# Aconitate hydratase (ZEAMMB73_Zm00001d004564), Zea mays [A0A1D6EGA6]

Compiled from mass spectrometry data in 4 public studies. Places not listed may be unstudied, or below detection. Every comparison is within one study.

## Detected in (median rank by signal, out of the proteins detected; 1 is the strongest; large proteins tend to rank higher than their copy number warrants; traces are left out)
  root (Zea mays with Herbaspirillum seropedicae) [#230 of 1000 (1 study)]
  leaf [#880 of 1700 (1 study)]
  callus [#840 of 1400 (1 study)]
  root [#1200 of 2200 (1 study)]

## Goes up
  callus induced from mature embryo (one month) vs mature embryo [callus induced in culture from mature zygotic embryos of maize Tuxpeño VS-535 vs mature zygotic embryos of maize Tuxpeño VS-535]: quantified only in Callus from mature (n=3)